== Mus musculus Exportin-5 (Xpo5) (entries 1 to 162 of 325) ==

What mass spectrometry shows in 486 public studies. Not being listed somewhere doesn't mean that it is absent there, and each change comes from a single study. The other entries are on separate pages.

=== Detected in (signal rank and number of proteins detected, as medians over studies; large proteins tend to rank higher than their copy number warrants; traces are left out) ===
- embryo head — rank 190 of 7400 (1 study)
- NSC-34 cells — rank 340 of 6300 (1 study)
- B16-F10 cells — rank 380 of 7400 (1 study)
- B16 cells — rank 340 of 5600 (1 study)
- somites — rank 430 of 7500 (1 study)
- anterior presomitic mesoderm — rank 440 of 7500 (1 study)
- LLC cells — rank 410 of 5500 (1 study)
- posterior presomitic mesoderm — rank 520 of 7400 (1 study)
- head — rank 480 of 5800 (1 study)
- neocortex — rank 460 of 5100 (1 study)
- muscle satellite cells — rank 350 of 2700 (1 study)
- ML-1 cells — rank 630 of 7000 (1 study)
- activated CD4+ T cells — rank 570 of 4600 (2 studies, 430 to 720)
- retinal progenitor cells — rank 640 of 4700 (1 study)
- LM3 cells — rank 710 of 5800 (1 study)
- dentate gyrus granule cell layer — rank 570 of 3700 (1 study)
- neuroblastoma tumor — rank 850 of 8200 (2 studies, 600 to 1100)
- T-cell blasts — rank 610 of 4100 (1 study)
- E0771 cells — rank 760 of 6000 (1 study)
- Pfa1 cells — rank 620 of 4100 (1 study)
- Ba/F3 cells — rank 710 of 4900 (3 studies, 660 to 980)
- Hoxb8 progenitor cells — rank 710 of 4800 (1 study)
- activated B cells — rank 910 of 7800 (2 studies, 890 to 940)
- N9 microglia — rank 830 of 6300 (1 study)
- KPK cells — rank 630 of 3700 (1 study)
- spinal cord neural stem cells — rank 800 of 5400 (1 study)
- cortical neurons (Mus musculus with West Nile virus) — rank 760 of 4800 (1 study)
- gastruloids — rank 780 of 5000 (1 study)
- Th2 cells — rank 950 of 7200 (2 studies, 630 to 1300)
- reticulocytes — rank 570 of 2500 (1 study)
- fibroblasts — rank 910 of 6400 (2 studies, 660 to 1200)
- spermatogonia — rank 910 of 5900 (2 studies, 900 to 920)
- immortalized macrophages — rank 840 of 4900 (1 study)
- neural progenitor cells — rank 830 of 4600 (2 studies, 730 to 930)
- blood progenitor cells — rank 1100 of 8300 (1 study)
- lymph node T cells — rank 1100 of 7000 (1 study)
- MPC3 cells — rank 640 of 2500 (1 study)
- CT26 cells — rank 610 of 2100 (1 study)
- CLU177 cells — rank 870 of 4100 (1 study)
- lung adenocarcinoma cells — rank 1000 of 5500 (1 study)
- B cells — rank 1100 of 6800 (2 studies, 620 to 1600)
- neural stem cells — rank 880 of 4000 (3 studies, 660 to 1900)
- preCFU-E bone marrow progenitors — rank 930 of 4400 (1 study)
- cytotoxic T cells — rank 1100 of 6600 (5 studies, 1000 to 1700)
- embryonic stem cells — rank 1000 of 5000 (25 studies, middle half 790 to 1500)
- iKras PDAC cells — rank 1000 of 5100 (1 study)
- kidney medullary cells — rank 950 of 4200 (1 study)
- ovary — rank 1200 of 6900 (2 studies, 1200 to 1300)
- Pfa1 embryonic fibroblasts — rank 670 of 1900 (1 study)
- leukemia stem cells — rank 1200 of 6100 (2 studies)
- tenocytes — rank 1200 of 6200 (1 study)
- neural retina — rank 1200 of 6200 (2 studies, 1200 to 1300)
- forearm bone — rank 1300 of 6400 (1 study)
- blastocyst — rank 1100 of 5100 (2 studies, 980 to 1300)
- NCU10K cells — rank 950 of 3600 (1 study)
- thymus — rank 1400 of 7800 (3 studies, 1400 to 1600)
- AML cells — rank 1200 of 5600 (1 study)
- preMegE bone marrow progenitors — rank 1100 of 4200 (1 study)
- pluripotent stem cells — rank 1400 of 7000 (1 study)
- spinal cord stem cell cultures — rank 1200 of 4900 (1 study)
- forebrain excitatory neurons — rank 1200 of 4700 (1 study)
- calvaria — rank 1100 of 4600 (1 study)
- embryonic cerebral cortex — rank 1300 of 6200 (2 studies, 1200 to 1500)
- forepaw — rank 1000 of 3500 (1 study)
- NIH-3T3 cells — rank 1200 of 4600 (8 studies, middle half 1100 to 1400)
- embryonic fibroblasts — rank 1300 of 5300 (24 studies, middle half 750 to 1700)
- skin fibroblasts — rank 1300 of 5400 (1 study)
- femur — rank 1400 of 6200 (1 study)
- Neuro-2a cells — rank 1500 of 6900 (3 studies, 1400 to 2100)
- pelvis — rank 1400 of 6100 (1 study)
- MH22a cells — rank 1400 of 6300 (1 study)
- tail tendon — rank 870 of 2300 (1 study)
- KP-1 cells — rank 1100 of 3600 (1 study)
- spermatocytes — rank 1600 of 7000 (1 study)
- Hoxb8-FL cells — rank 950 of 2600 (1 study)
- pre-B cells — rank 1100 of 3100 (1 study)
- spleen B cells — rank 1500 of 5900 (2 studies)
- cortical astrocytes — rank 1500 of 6500 (1 study)
- glomeruli — rank 1900 of 9700 (1 study)
- activated splenocytes — rank 1400 of 5000 (1 study)
- thalamus — rank 1800 of 8800 (1 study)
- cancer-associated fibroblasts — rank 1500 of 5500 (1 study)
- cardiac outflow tract — rank 1600 of 6200 (1 study)
- pericytes — rank 1400 of 5000 (1 study)
- BMA3.1A7 cells — rank 1500 of 5500 (1 study)
- MutuDC cells — rank 1600 of 6400 (1 study)
- bone marrow — rank 1800 of 7600 (2 studies)
- bone marrow pro/pre-B cells — rank 1300 of 4200 (1 study)
- CD8+ T cells — rank 1700 of 6500 (15 studies, middle half 1200 to 2000)
- mIMCD-3 cells — rank 1500 of 5100 (2 studies, 1400 to 1600)
- primary myoblasts — rank 1500 of 5000 (2 studies, 940 to 2000)
- cortical neurons — rank 1600 of 5500 (7 studies, 640 to 2500)
- bEnd.3 cells — rank 1500 of 5300 (2 studies, 1500 to 1600)
- CD4+ T cells — rank 1700 of 6600 (8 studies, middle half 1000 to 2500)
- hippocampal CA pyramidal cell layer — rank 1300 of 3800 (1 study)
- embryo — rank 1600 of 5400 (2 studies, 450 to 2700)
- C2C12 cells — rank 1700 of 6100 (2 studies)
- testis — rank 1600 of 5900 (7 studies, 820 to 2500)
- cortical cultures — rank 1400 of 4200 (1 study)
- lung tumor — rank 1500 of 5000 (2 studies, 600 to 2400)
- pancreatic epithelial cells — rank 1600 of 5400 (1 study)
- Th17 cells — rank 1500 of 4600 (2 studies)
- J774A.1 cells — rank 1700 of 5900 (1 study)
- retina — rank 1500 of 4500 (10 studies, middle half 810 to 1700)
- hematopoietic progenitor cells — rank 1800 of 6600 (1 study)
- T cells — rank 1800 of 6100 (3 studies, 1500 to 2400)
- inhibitory forebrain neurons — rank 1400 of 3800 (1 study)
- MIN6 cells — rank 1700 of 5600 (2 studies, 1600 to 1800)
- colon (Mus musculus with Citrobacter rodentium) — rank 1600 of 4700 (1 study)
- MEF cells — rank 1700 of 5100 (1 study)
- back skin — rank 1400 of 3600 (1 study)
- naive CD4+ T cells — rank 1500 of 3800 (3 studies, 1400 to 1800)
- muscle stem cells — rank 1800 of 5900 (2 studies, 1600 to 2100)
- ileum — rank 1900 of 6100 (1 study)
- naive CD8+ T cells — rank 1700 of 4700 (2 studies, 1600 to 1700)
- Hoxb8-derived neutrophils — rank 1500 of 3900 (1 study)
- forebrain — rank 2200 of 7600 (1 study)
- mammary tumor cells — rank 1300 of 2700 (1 study)
- BV-2 cells — rank 2000 of 6200 (3 studies, 1300 to 2800)
- pancreatic cancer organoids — rank 1800 of 5100 (1 study)
- midbrain — rank 1800 of 5100 (1 study)
- IMG microglial cells — rank 2300 of 7700 (2 studies, 2200 to 2300)
- hippocampal neurons — rank 2200 of 7300 (2 studies, 2000 to 2400)
- Hepa 1-6 cells — rank 2000 of 6100 (2 studies, 960 to 3100)
- round spermatids — rank 2000 of 6100 (2 studies, 1300 to 2700)
- γδT17 cells — rank 2000 of 6100 (1 study)
- colon — rank 2400 of 8200 (4 studies, 1600 to 2700)
- lung tumor-derived cells — rank 1100 of 1800 (1 study)
- primary neurons — rank 2500 of 9200 (1 study)
- cortical cultures (Mus musculus with Human alphaherpesvirus 1) — rank 1700 of 4100 (1 study)
- distal colon — rank 2100 of 6000 (1 study)
- spleen — rank 2200 of 6600 (11 studies, middle half 1700 to 2700)
- AML12 cells — rank 1800 of 4100 (3 studies, 1200 to 1800)
- pancreatic cancer cells — rank 2300 of 7100 (1 study)
- colon epithelial cells — rank 2100 of 5800 (4 studies, 760 to 3600)
- immortalized bone marrow-derived macrophages — rank 2000 of 5100 (3 studies, 1300 to 2000)
- MII oocytes — rank 2000 of 5200 (2 studies, 1900 to 2100)
- intestinal organoids — rank 2100 of 5300 (2 studies, 1700 to 2400)
- podocytes — rank 2100 of 5500 (2 studies, 1900 to 2200)
- bone marrow-derived macrophages — rank 2300 of 6300 (5 studies, 650 to 2800)
- RIL-175 cells — rank 1300 of 1900 (1 study)
- lineage-negative bone marrow cells — rank 1800 of 4000 (1 study)
- TtT/GF cells — rank 1300 of 2000 (1 study)
- kidney glomerulus — rank 2800 of 8800 (1 study)
- full-grown oocytes — rank 1800 of 3800 (2 studies, 1500 to 2100)
- proximal colon — rank 2300 of 5900 (1 study)
- liver endothelial cells — rank 1900 of 4100 (1 study)
- spleen T cells — rank 1700 of 3300 (1 study)
- late 2-cell embryo — rank 2200 of 5200 (2 studies)
- lens — rank 1700 of 3100 (2 studies, 1400 to 2000)
- late 1-cell embryo — rank 2200 of 5200 (2 studies, 2100 to 2300)
- cortico-hippocampal neurons — rank 1900 of 4000 (1 study)
- GT1-7 cells — rank 1900 of 3700 (1 study)
- quadriceps muscle — rank 1900 of 4000 (1 study)
- RAW264.7 cells — rank 2200 of 5300 (3 studies, 250 to 2400)
- pancreatic islets — rank 2600 of 7200 (4 studies, 2000 to 3600)
- small cell lung cancer cells — rank 2400 of 5700 (1 study)
- gonadal white adipocytes — rank 2800 of 7600 (1 study)
- brain — rank 2500 of 5900 (30 studies, middle half 2000 to 2900)
- paw skin — rank 2700 of 6900 (2 studies, 2500 to 2800)
- RAW264.7 cells (Mus musculus with Streptococcus suis) — rank 1700 of 2800 (1 study)
- lymph node fibroblastic reticular cells — rank 1700 of 2800 (1 study)